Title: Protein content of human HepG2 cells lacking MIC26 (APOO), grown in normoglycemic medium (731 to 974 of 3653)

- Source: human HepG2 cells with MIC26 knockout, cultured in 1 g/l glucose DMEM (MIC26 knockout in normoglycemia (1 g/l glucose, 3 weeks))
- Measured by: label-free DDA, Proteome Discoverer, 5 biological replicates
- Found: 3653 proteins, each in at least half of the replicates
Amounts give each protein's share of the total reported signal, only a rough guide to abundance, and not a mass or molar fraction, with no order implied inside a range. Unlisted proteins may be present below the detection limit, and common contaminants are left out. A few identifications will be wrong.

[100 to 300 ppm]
gene name	protein
A1CF	APOBEC1 complementation factor
AASS	Alpha-aminoadipic semialdehyde synthase, mitochondrial
ABCD3	ATP-binding cassette sub-family D member 3
ACAA1	3-ketoacyl-CoA thiolase, peroxisomal
ACSS1	Acetyl-coenzyme A synthetase 2-like, mitochondrial
ACTR1A	Alpha-centractin
ACTR3	Actin-related protein 3
ADAR	Double-stranded RNA-specific adenosine deaminase
ADRM1	Proteasomal ubiquitin receptor ADRM1
AGR2	Anterior gradient protein 2 homolog
AHSA1	Activator of 90 kDa heat shock protein ATPase homolog 1
AKR7A2	Aflatoxin B1 aldehyde reductase member 2
ALDH3A2	Aldehyde dehydrogenase family 3 member A2
ALDH5A1	Succinate-semialdehyde dehydrogenase, mitochondrial
ANP32A	Acidic leucine-rich nuclear phosphoprotein 32 family member A
ANP32B	Acidic leucine-rich nuclear phosphoprotein 32 family member B
AP1B1	AP-1 complex subunit beta-1
ASAH1	Acid ceramidase
ASGR1	Asialoglycoprotein receptor 1
ASPH	Aspartyl/asparaginyl beta-hydroxylase
ATP1B3	Sodium/potassium-transporting ATPase subunit beta-3
ATP2B1	Plasma membrane calcium-transporting ATPase 1
ATP5IF1	ATPase inhibitor, mitochondrial
ATP6V1E1	V-type proton ATPase subunit E 1
ATXN2L	Ataxin-2-like protein
BAG6	Large proline-rich protein BAG6
BOP1	Ribosome biogenesis protein BOP1
BTF3	Transcription factor BTF3
BUB3	Mitotic checkpoint protein BUB3
C3	Complement C3
CALM3	Calmodulin-3
CAPRIN1	Caprin-1
CBS	Cystathionine beta-synthase-like protein
CDC37	Hsp90 co-chaperone Cdc37
CDC42	Cell division control protein 42 homolog
CHDH	Choline dehydrogenase, mitochondrial
CISD2	CDGSH iron-sulfur domain-containing protein 2
CLPX	ATP-dependent clpX-like chaperone, mitochondrial
CLU	Clusterin
CNN3	Calponin-3
COPE	Coatomer subunit epsilon
CPOX	Oxygen-dependent coproporphyrinogen-III oxidase, mitochondrial
CRKL	Crk-like protein
CTNND1	Catenin delta-1
CTPS1	CTP synthase 1
DBI	Acyl-CoA-binding protein
DCTN2	Dynactin subunit 2
DDB1	DNA damage-binding protein 1
DDI2	Protein DDI1 homolog 2
DDX1	ATP-dependent RNA helicase DDX1
DDX19A	ATP-dependent RNA helicase DDX19A
DDX41	Probable ATP-dependent RNA helicase DDX41
DDX46	Probable ATP-dependent RNA helicase DDX46
DDX47	Probable ATP-dependent RNA helicase DDX47
DFFA	DNA fragmentation factor subunit alpha
DNAJB1	DnaJ homolog subfamily B member 1
DNAJC8	DnaJ homolog subfamily C member 8
DSG2	Desmoglein-2
EBP	3-beta-hydroxysteroid-Delta(8),Delta(7)-isomerase
EDF1	Endothelial differentiation-related factor 1
EFHD2	EF-hand domain-containing protein D2
EIF2A	Eukaryotic translation initiation factor 2A
EIF3D	Eukaryotic translation initiation factor 3 subunit D
EIF3J	Eukaryotic translation initiation factor 3 subunit J
EMC6	ER membrane protein complex subunit 6
ERLIN2	Erlin-2
ETF1	Eukaryotic peptide chain release factor subunit 1
FABP5	Fatty acid-binding protein 5
FARSA	Phenylalanine--tRNA ligase alpha subunit
GATAD2A	Transcriptional repressor p66-alpha
GDF15	Growth/differentiation factor 15
GK	Glycerol kinase
GLOD4	Glyoxalase domain-containing protein 4
GMDS	GDP-mannose 4,6 dehydratase
GMPS	GMP synthase [glutamine-hydrolyzing]
GNB1	Guanine nucleotide-binding protein G(I)/G(S)/G(T) subunit beta-1
GNPDA1	Glucosamine-6-phosphate deaminase 1
GNS	N-acetylglucosamine-6-sulfatase
GOLGA5	Golgin subfamily A member 5
GORASP2	Golgi reassembly-stacking protein 2
GSTK1	Glutathione S-transferase kappa 1
HADH	Hydroxyacyl-coenzyme A dehydrogenase, mitochondrial
HARS1	Histidine--tRNA ligase, cytoplasmic
HCFC1	Host cell factor 1
HIBADH	3-hydroxyisobutyrate dehydrogenase, mitochondrial
HK2	Hexokinase-2
HMGB2	High mobility group protein B2
HNRNPUL1	Heterogeneous nuclear ribonucleoprotein U-like protein 1
HSD17B12	Very-long-chain 3-oxoacyl-CoA reductase
HSDL2	Hydroxysteroid dehydrogenase-like protein 2
HSPH1	Heat shock protein 105 kDa
ICAM1	Intercellular adhesion molecule 1
ISOC1	Isochorismatase domain-containing protein 1
IVD	Isovaleryl-CoA dehydrogenase, mitochondrial
JUP	Junction plakoglobin
KGD4	Alpha-ketoglutarate dehydrogenase component 4
KTN1	Kinectin
LAMB1	Laminin subunit beta-1
LARS1	Leucine--tRNA ligase, cytoplasmic
LETM1	Mitochondrial proton/calcium exchanger protein
LIN7C	Protein lin-7 homolog C
LRP1	Prolow-density lipoprotein receptor-related protein 1
LRPAP1	Alpha-2-macroglobulin receptor-associated protein
MARCKS	Myristoylated alanine-rich C-kinase substrate
MAVS	Mitochondrial antiviral-signaling protein
MESD	LRP chaperone MESD
MPC1	Mitochondrial pyruvate carrier 1
MRPL15	Large ribosomal subunit protein uL15m
MRPL43	Large ribosomal subunit protein mL43
MRPL45	Large ribosomal subunit protein mL45
MRTO4	mRNA turnover protein 4 homolog
MT-CO2	Cytochrome c oxidase subunit 2
MVD	Diphosphomevalonate decarboxylase
MYL12B	Myosin regulatory light chain 12B
MYO1C	Unconventional myosin-Ic
NACA	Nascent polypeptide-associated complex subunit alpha
NADK2	NAD kinase 2, mitochondrial
NAP1L1	Nucleosome assembly protein 1-like 1
NDUFS3	NADH dehydrogenase [ubiquinone] iron-sulfur protein 3, mitochondrial
NDUFV1	NADH dehydrogenase [ubiquinone] flavoprotein 1, mitochondrial
NFS1	Cysteine desulfurase
NOLC1	Nucleolar and coiled-body phosphoprotein 1
NOP2	28S rRNA (cytosine(4447)-C(5))-methyltransferase
NOP58	Nucleolar protein 58
NUCB1	Nucleobindin-1
NUDT21	Cleavage and polyadenylation specificity factor subunit 5
NUDT5	ADP-sugar pyrophosphatase
NUP153	Nuclear pore complex protein Nup153
NUP93	Nuclear pore complex protein Nup93
OCIAD1	OCIA domain-containing protein 1
PAK2	Serine/threonine-protein kinase PAK 2
PCBD1	Pterin-4-alpha-carbinolamine dehydratase
PCMT1	Protein-L-isoaspartate(D-aspartate) O-methyltransferase
PCYT2	Ethanolamine-phosphate cytidylyltransferase
PDAP1	28 kDa heat- and acid-stable phosphoprotein
PDCD6	Programmed cell death protein 6
PDXK	Pyridoxal kinase
PEG10	Retrotransposon-derived protein PEG10
PEPD	Xaa-Pro dipeptidase
PGLS	6-phosphogluconolactonase
PGM3	Phosphoacetylglucosamine mutase
PIPOX	Peroxisomal sarcosine oxidase
PLIN2	Perilipin-2
PLS3	Plastin-3
PMPCA	Mitochondrial-processing peptidase subunit alpha
PNPT1	Polyribonucleotide nucleotidyltransferase 1, mitochondrial
POLR2B	DNA-directed RNA polymerase II subunit RPB2
PPM1G	Protein phosphatase 1G
PRKACA	cAMP-dependent protein kinase catalytic subunit alpha
PRKAR1A	cAMP-dependent protein kinase type I-alpha regulatory subunit
PRKAR2A	cAMP-dependent protein kinase type II-alpha regulatory subunit
PRMT5	Protein arginine N-methyltransferase 5
PRPF19	Pre-mRNA-processing factor 19
PSMA3	Proteasome subunit alpha type-3
PSMA4	Proteasome subunit alpha type-4
PSMB1	Proteasome subunit beta type-1
PSMC5	26S proteasome regulatory subunit 8
PSMD3	26S proteasome non-ATPase regulatory subunit 3
PSMD6	26S proteasome non-ATPase regulatory subunit 6
PSME1	Proteasome activator complex subunit 1
PSME2	Proteasome activator complex subunit 2
PUF60	Poly(U)-binding-splicing factor PUF60
PYCR2	Pyrroline-5-carboxylate reductase 2
QDPR	Dihydropteridine reductase
RAB1B	Ras-related protein Rab-1B
RAB2A	Ras-related protein Rab-2A
RAD23B	UV excision repair protein RAD23 homolog B
RAE1	mRNA export factor RAE1
RELN	Reelin
RNPS1	RNA-binding protein with serine-rich domain 1
RPL18A	Large ribosomal subunit protein eL20
RPL19	Large ribosomal subunit protein eL19
RPL29	Large ribosomal subunit protein eL29
RPL36	Large ribosomal subunit protein eL36
RPL38	Large ribosomal subunit protein eL38
RPRD1B	Regulation of nuclear pre-mRNA domain-containing protein 1B
RPS15	Small ribosomal subunit protein uS19
RPS24	Small ribosomal subunit protein eS24
RPS26	Small ribosomal subunit protein eS26
RSL1D1	Ribosomal L1 domain-containing protein 1
S100P	Protein S100-P
SARDH	Sarcosine dehydrogenase, mitochondrial
SART1	U4/U6.U5 tri-snRNP-associated protein 1
SART3	Spliceosome associated factor 3, U4/U6 recycling protein
SCCPDH	Saccharopine dehydrogenase-like oxidoreductase
SCFD1	Sec1 family domain-containing protein 1
SCO1	Protein SCO1 homolog, mitochondrial
SCRIB	Protein scribble homolog
SDF2L1	Stromal cell-derived factor 2-like protein 1
SDF4	45 kDa calcium-binding protein
SDHB	Succinate dehydrogenase [ubiquinone] iron-sulfur subunit, mitochondrial
SEC22B	Vesicle-trafficking protein SEC22b
SEC23B	Protein transport protein Sec23B
SEC24C	Protein transport protein Sec24C
SEC61B	Protein transport protein Sec61 subunit beta
SERPINB6	Serpin B6
SF1	Splicing factor 1
SH3GL1	Endophilin-A2
SLC1A5	Neutral amino acid transporter B(0)
SLC25A10	Mitochondrial dicarboxylate carrier
SLC25A11	Mitochondrial 2-oxoglutarate/malate carrier protein
SLC2A1	Solute carrier family 2, facilitated glucose transporter member 1
SLC39A14	Metal cation symporter ZIP14
SLC7A5	Large neutral amino acids transporter small subunit 1
SMAP	Small acidic protein
SMC3	Structural maintenance of chromosomes protein 3
SNRPA	U1 small nuclear ribonucleoprotein A
SNRPA1	U2 small nuclear ribonucleoprotein A'
SNRPB	Small nuclear ribonucleoprotein-associated proteins B and B'
SNRPD1	Small nuclear ribonucleoprotein Sm D1
SNRPG	Small nuclear ribonucleoprotein G
SNU13	NHP2-like protein 1
SNX3	Sorting nexin-3
SNX5	Sorting nexin-5
SON	Protein SON
SPCS3	Signal peptidase complex subunit 3
SRC	Proto-oncogene tyrosine-protein kinase Src
SRP14	Signal recognition particle 14 kDa protein
SRP68	Signal recognition particle subunit SRP68
SRP72	Signal recognition particle subunit SRP72
SRRM1	Serine/arginine repetitive matrix protein 1
SSR1	Translocon-associated protein subunit alpha
STOM	Stomatin
SUCLA2	Succinate--CoA ligase [ADP-forming] subunit beta, mitochondrial
TAF15	TATA-binding protein-associated factor 2N
TAF9	Transcription initiation factor TFIID subunit 9
TMED5	Transmembrane emp24 domain-containing protein 5
TMEM256	Transmembrane protein 256
TMX1	Thioredoxin-related transmembrane protein 1
TPP2	Tripeptidyl-peptidase 2
TRA2B	Transformer-2 protein homolog beta
TWF2	Twinfilin-2
TYMP	Thymidine phosphorylase
U2AF2	Splicing factor U2AF 65 kDa subunit
UBA2	SUMO-activating enzyme subunit 2
UMPS	Uridine 5'-monophosphate synthase
UPF1	Regulator of nonsense transcripts 1
USP14	Ubiquitin carboxyl-terminal hydrolase 14
VAPB	Vesicle-associated membrane protein-associated protein B/C
VCL	Vinculin
VDAC3	Non-selective voltage-gated ion channel VDAC3
WDR43	WD repeat-containing protein 43
YES1	Tyrosine-protein kinase Yes
ZCCHC3	Zinc finger CCHC domain-containing protein 3